SEC22B, Vesicle-trafficking protein SEC22b, Macaca fascicularis

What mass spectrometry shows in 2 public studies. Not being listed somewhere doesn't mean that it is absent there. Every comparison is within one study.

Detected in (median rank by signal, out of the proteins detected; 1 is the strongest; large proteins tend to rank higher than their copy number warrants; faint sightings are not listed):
- cerebral cortex; no. 1200 of 5300 (1 study)
- spinal cord; no. 1200 of 5200 (1 study)

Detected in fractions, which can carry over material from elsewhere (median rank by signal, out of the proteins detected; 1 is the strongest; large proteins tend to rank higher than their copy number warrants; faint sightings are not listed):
- cerebral cortex, synaptosomes; no. 1200 of 7900 (1 study)